Salivary proteins in people with pre-malignant oral lesions compared with healthy donors

Unstimulated whole saliva was collected by passive drooling from people with pre-malignant oral lesions and from healthy donors, then cleared by centrifugation and analysed by data-independent mass spectrometry. Pre-malignant lesions such as leukoplakia can progress to oral squamous cell carcinoma, and saliva bathes them directly, so the study looked for salivary proteins that mark this early stage.

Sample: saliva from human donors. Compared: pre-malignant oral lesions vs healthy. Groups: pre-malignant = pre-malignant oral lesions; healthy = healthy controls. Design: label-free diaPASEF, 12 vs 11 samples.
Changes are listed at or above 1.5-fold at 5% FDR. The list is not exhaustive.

Of 824 proteins compared, 2 were higher and 2 lower in “pre-malignant” than in “healthy”.

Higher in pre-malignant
RAD23B: 2.1x, 12/12 agree; CFHR1: 1.9x, 10/10 agree.

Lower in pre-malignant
PRR4: 7.5x, 10/11 agree; MUC7: 2.9x, 12/12 agree.

Proline-rich protein 4 and mucin-7 are secreted by the salivary glands themselves, so their lower levels may reflect differences in gland output or flow rate rather than the lesions alone. Complement factor H-related protein 1 is a plasma protein that reaches saliva mainly through crevicular fluid or inflamed mucosa.